# Homo sapiens MAM domain-containing protein 2 (MAMDC2) [Q7Z304]

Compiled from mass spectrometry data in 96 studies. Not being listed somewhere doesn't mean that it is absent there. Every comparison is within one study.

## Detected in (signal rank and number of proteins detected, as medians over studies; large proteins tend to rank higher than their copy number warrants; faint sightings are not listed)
  meninges [rank 110 of 3100 (1 study)]
  mitral valve [rank 260 of 3000 (1 study)]
  palmar fascia [rank 84 of 160 (1 study)]
  aortic valve [rank 430 of 3800 (1 study)]
  temporal artery [rank 580 of 4200 (1 study)]
  thoracic aorta [rank 760 of 6800 (1 study)]
  outer annulus fibrosus [rank 390 of 1500 (1 study)]
  occipital artery [rank 690 of 4200 (1 study)]
  lens capsule [rank 400 of 680 (2 studies, 310 to 490)]
  carotid atherosclerotic plaque [rank 1100 of 4400 (1 study)]
  carotid artery [rank 830 of 2200 (1 study)]
  lentoid bodies [rank 1700 of 8700 (1 study)]
  inner annulus fibrosus [rank 570 of 970 (1 study)]
  femoral artery [rank 1200 of 3600 (1 study)]
  nucleus pulposus [rank 570 of 830 (1 study)]
  aqueous humor [rank 800 of 1500 (2 studies, 710 to 890)]
  midbrain organoids [rank 1700 of 6300 (1 study)]
  cartilage chondrocytes [rank 1200 of 3100 (1 study)]
  muscle-tendon tissue [rank 1200 of 3000 (1 study)]
  sperm [rank 1700 of 5000 (4 studies, 1300 to 3300)]
  ovary [rank 1200 of 2300 (1 study)]
  pleura [rank 2000 of 5500 (1 study)]
  nasal mucosa [rank 1700 of 4000 (1 study)]
  lung [rank 2800 of 8800 (3 studies, 1400 to 6100)]
  skin [rank 2200 of 5200 (3 studies, 1700 to 2200)]
  U-87 MG cells [rank 1600 of 2500 (1 study)]
  paraganglioma [rank 1900 of 3500 (1 study)]
  urinary bladder [rank 2200 of 4600 (1 study)]
  breast [rank 2400 of 4600 (2 studies, 1200 to 3500)]
  synovial membrane [rank 3200 of 7000 (1 study)]
  pancreatic tumor [rank 3600 of 8200 (2 studies, 2600 to 4500)]
  pancreatic neuroendocrine neoplasm [rank 3400 of 7000 (1 study)]
  T-REx-293 cells [rank 4500 of 8900 (1 study)]
  myocardium [rank 3800 of 6000 (1 study)]
  kidney tubulointerstitium [rank 4000 of 6800 (1 study)]
  anterior lens capsule [rank 3700 of 5500 (1 study)]
  TIG-3 cells [rank 4200 of 6700 (1 study)]
  pancreatic islets [rank 4300 of 6900 (1 study)]
  liver spheroids [rank 4100 of 5900 (1 study)]
  head and neck squamous cell carcinoma tumor [rank 5600 of 9200 (1 study)]
  embryoid bodies [rank 5700 of 9500 (1 study)]
  induced pluripotent stem cells [rank 5800 of 9600 (1 study)]
  glioblastoma cells [rank 5600 of 8700 (2 studies, 4800 to 6400)]
  HMC3 cells [rank 5600 of 8200 (1 study)]
  MDA-MB-231 cells [rank 6300 of 9400 (1 study)]
  ovarian tumor [rank 6200 of 8900 (1 study)]
  Merkel cell carcinoma xenograft tumor (Homo sapiens with Mus musculus) [rank 7000 of 11000 (1 study)]
  colorectal tumor [rank 6900 of 10000 (1 study)]

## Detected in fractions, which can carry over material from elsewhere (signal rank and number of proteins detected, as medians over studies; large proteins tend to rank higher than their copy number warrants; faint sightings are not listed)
  SW1573 cells, culture medium [rank 17 of 970 (1 study)]
  breast fibroblasts, extracellular vesicles [rank 47 of 1100 (1 study)]
  H2228 cells, culture medium [rank 58 of 1300 (1 study)]
  myotubes, culture medium [rank 84 of 2500 (1 study)]
  ASC52telo cells, extracellular vesicles [rank 140 of 3700 (1 study)]
  cardiac progenitor cells, extracellular vesicles [rank 71 of 880 (1 study)]
  salivary pellicle, 3-min pellicle [rank 67 of 440 (1 study)]
  carotid atherosclerotic plaque, extracellular vesicles [rank 110 of 1100 (1 study)]
  mesenchymal stromal cells, extracellular vesicles [rank 180 of 2200 (1 study)]
  aortic valve, core matrisome extract [rank 140 of 740 (1 study)]
  HCC4018 cells, culture medium [rank 240 of 1500 (1 study)]
  hTERT-RPE1 cells, culture medium [rank 160 of 540 (1 study)]
  cerebrospinal fluid, extracellular vesicles [rank 240 of 1300 (1 study)]
  aorta, anion exchange late peak [rank 260 of 1200 (1 study)]
  MDA-MB-231 cells, culture medium [rank 450 of 2300 (2 studies, 390 to 500)]
  aorta, whole extract [rank 480 of 2000 (1 study)]
  iPSC-derived cardiac fibroblast matrix, decellularized extracellular matrix [rank 870 of 5700 (1 study)]
  vascular smooth muscle cells, extracellular vesicles [rank 750 of 3900 (1 study)]
  HCT116 cells, culture medium [rank 620 of 2500 (1 study)]
  MDA-MB-231 cells, extracellular vesicles [rank 580 of 1900 (1 study)]
  iPSC-derived astrocytes, culture medium [rank 940 of 3100 (1 study)]

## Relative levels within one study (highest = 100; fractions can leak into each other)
  cancer-associated fibroblasts culture medium 100, lung cancer cell lines culture medium 38, colorectal cancer cell lines culture medium 36, pancreatic cancer cell lines culture medium 29
  fractions of aorta: anion exchange late peak 100, whole extract 36, anion exchange early peak 29
  fractions of aorta: anion exchange late peak 100, whole extract 23, heparin cation exchange peak 11
  fractions of MDA-MB-231 cells: small extracellular vesicles 100, large extracellular vesicles 43, motile vesicles 13, blebbisomes 11

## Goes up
  human ASC/TERT1 adipose-derived mesenchymal stem cells carrying an empty vector | osteogenic induction for 14 days vs growth medium (day 0), mock control cells | quantified only in mock day 14 (n=3)
  NP-40-insoluble fraction of human IMR90 lung fibroblasts | replicative senescent vs proliferative | 2.2x (n=4)
  NP-40-insoluble fraction of human IMR90 lung fibroblasts | replicative senescent vs proliferative, both ATP-supplemented | 3.1x (n=4)
  total lysate of human IMR90 lung fibroblasts | replicative senescent vs proliferative | 2x (n=4)
  proliferative early-passage human IMR90 lung fibroblasts | DMAG-17 (3 days) vs untreated | 2.1x (n=3)
  human IMR90 lung fibroblasts | replicative senescence vs proliferative | 2.5x (n=4)
  human IMR90 lung fibroblasts | replicative senescence vs proliferative, both treated with 8 uM Bortezomib for 4 h | 1.8x (n=4)
  small extracellular vesicles from the supernatant of human iPSC-derived astrocytes | TNFα and IL-1β stimulation (7 days) vs unstimulated | quantified only in TNFα+IL-1β D7 (n=5)
  culture medium of human kidney PDGFRβ+ mesenchymal cells | TGF-β1 (48 h) vs untreated | 1.4x (n=3)
  culture medium of human kidney PDGFRβ+ mesenchymal cells | TGF-β1 (72 h) vs untreated | 1.4x (n=3)
  culture medium of human kidney PDGFRβ+ mesenchymal cells | TGF-β1 (96 h) vs untreated | 1.4x (n=3)
  immortalized human KM155C25 skeletal muscle satellite cells | differentiation day 3 (72 h) vs proliferating myoblasts (day -1) | 1.5x (n=3)
  immortalized human KM155C25 skeletal muscle satellite cells | differentiation day 4 (96 h) vs proliferating myoblasts (day -1) | 1.4x (n=3)
  cultured human lung microvascular endothelial cells | TNF (24 h) vs untreated | 3.4x (n=3)
  serum-free culture medium of human MDA-MB-231 breast cancer cells | palbociclib (7 days) vs DMSO | 2.6x (n=3)
  extracellular vesicles secreted by human MOLM-14 acute myeloid leukemia cells | 100 nM crenolanib vs DMSO control | 1.5x (n=3)
  primary human myotubes differentiated in culture from skeletal muscle myoblasts in serum-free medium | day 10 vs day 1 of differentiation, without IGF1 | 2.5x (n=4)
  primary human myotubes differentiated in culture from skeletal muscle myoblasts in serum-free medium | day 10 vs day 1 of differentiation, with IGF1 | 1.8x (n=4)
  human U251 glioblastoma cells under continuous temozolomide treatment | temozolomide for 6 days vs untreated | 1.7x (n=5)
  human U251 glioblastoma cells under continuous temozolomide treatment | temozolomide for 10 days vs untreated | 1.9x (n=5)
  human U251 glioblastoma cells under continuous temozolomide treatment | temozolomide for 21 days vs untreated | 2.4x (n=5)
  human WI-38 fibroblast cells | aging vs control | 2.6x

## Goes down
  conditioned medium of human adipocytes differentiated in culture from adipose-derived stem cells | HSL siRNA knockdown vs control GFP siRNA | 3x (n=8)
  extracellular vesicles isolated from the interstitium of human colon tissue | colon tumour vs non-tumour mucosa | 19x (n=10)
  human HMC3 microglial cells | narciclasine (24 h) vs DMSO | 1.9x (n=3)
  human HMC3 microglia cells | PLD3 knockout vs wild type | 1.6x (n=3)
  lung tissue of non-small cell lung cancer patients | lung tumor vs normal tumor-adjacent tissue | 1.7x (n=25)
  early-stage non-small cell lung cancer tumours | squamous cell carcinoma vs adenocarcinoma | 1.4x (n=32)
  early-stage non-small cell lung cancer tumours | large cell carcinoma vs adenocarcinoma | 1.7x (n=22)
  early-stage non-small cell lung cancer tumours | large cell neuroendocrine carcinoma vs adenocarcinoma | 1.5x (n=10)
  human MDA-MB-231 breast cancer cells | WEHI-092 (10 µM, 24 h) vs DMSO | 1.8x (n=5)
  human MDA-MB-231 breast cancer cells | WEHI-092 (24 h) vs DMSO | 1.8x (n=5)

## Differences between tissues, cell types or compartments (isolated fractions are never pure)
  guanidine-HCl extracts of thoracic aortic aneurysm tissue from patients | anion exchange late peak vs protein extract | 2.8x higher (n=3)
  guanidine-HCl extracts of thoracic aortic aneurysm tissue from patients | anion exchange late peak vs early peak | 3.5x higher (n=3)
  Homo sapiens cardiac progenitor cells extracellular vesicles | P1 subpopulation vs unfractionated bulk sEVs | 4.2x lower (n=4)
  Homo sapiens cardiac progenitor cells extracellular vesicles | P2 subpopulation vs unfractionated bulk sEVs | 3.2x higher (n=4)
  small extracellular vesicles from human cardiac progenitor cell cultures, SEC-separated | P1 vs P2 subpopulation | 12x lower (n=4)
  extracellular vesicles from human MDA-MB-231 breast cancer cells | MoVes vs small EVs | 7.6x lower (n=3)
  serum-free conditioned medium of human MRC5 lung fibroblasts | extracellular vesicle fraction vs soluble factor fraction | 20x higher (n=5)
  Homo sapiens | subacromial bursa vs supraspinatus tendon | 3.7x lower (n=7)